Prex1 (Phosphatidylinositol-3,4,5-trisphosphate-dependent Rac exchange factor 1) in Rattus norvegicus

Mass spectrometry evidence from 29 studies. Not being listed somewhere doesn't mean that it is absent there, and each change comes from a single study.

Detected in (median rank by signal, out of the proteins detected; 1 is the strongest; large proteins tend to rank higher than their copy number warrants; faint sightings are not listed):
• cultured neuronal cells	#140 of 6300 (1 study)
• neurointermediate lobe of pituitary	#1300 of 7400 (2 studies, 1200 to 1400)
• INS-1 cells	#1200 of 5000 (1 study)
• hippocampus	#1500 of 5600 (5 studies, 840 to 3100)
• NR8383 cells	#1600 of 6000 (1 study)
• brain	#1400 of 3900 (3 studies, 460 to 2800)
• R28 cells	#1500 of 4200 (1 study)
• frontal cortex	#1800 of 5800 (2 studies, 1400 to 2100)
• nucleus accumbens	#1700 of 4600 (1 study)
• spinal cord	#2200 of 6700 (2 studies, 1300 to 3100)
• PC12 cells	#1900 of 3900 (1 study)
• medial prefrontal cortex	#2000 of 4500 (1 study)
• medial amygdala	#2100 of 4500 (1 study)
• cerebellum molecular layer	#2200 of 5100 (1 study)
• INS-1E cells	#3200 of 10000 (1 study)
• oligodendrocyte precursor cells	#1900 of 3400 (1 study)
• right ventricle	#2400 of 5300 (1 study)
• prostate	#2100 of 3900 (1 study)
• heart primordium	#3300 of 7200 (1 study)
• cortical neurons	#2700 of 4700 (1 study)
• cerebellar white matter	#3100 of 4900 (1 study)
• primitive heart tube	#4500 of 7100 (1 study)

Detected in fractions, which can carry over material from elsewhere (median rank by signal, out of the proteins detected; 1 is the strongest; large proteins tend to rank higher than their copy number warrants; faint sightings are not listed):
• INS-1E cells, cytoplasm	#1200 of 6800 (1 study)
• frontal cortex, synaptosomes	#1400 of 6700 (1 study)

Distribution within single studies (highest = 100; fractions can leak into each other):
• fractions of INS-1E cells: cytoplasm 100, whole 24, nucleus 3, membranes 3

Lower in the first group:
• angiotumoroids of primary rat breast tumor cells co-cultured with adipose-derived microvascular fragments in low-attachment culture vs spheroids of rat adipose-derived microvascular fragments grown in low-attachment culture | angiotumoroid (tumor cells plus microvascular fragments) vs microvascular fragment spheroid | quantified only in MVF spheroid (n=4)
• rat RCS chondrosarcoma cells | Torin1 vs untreated, wild type | 1.6× (n=4)
• rat RCS chondrosarcoma cells | Torin1 vs untreated, Fam134a knockout | 1.6× (n=4)

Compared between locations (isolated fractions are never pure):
• Rattus norvegicus INS-1E cells | cytoplasm vs total lysate | 3.2× higher (n=3)
• Rattus norvegicus INS-1E cells | membrane fraction vs total lysate | 10× lower (n=3)
• Rattus norvegicus INS-1E cells | nucleus vs total lysate | 8.1× lower (n=3)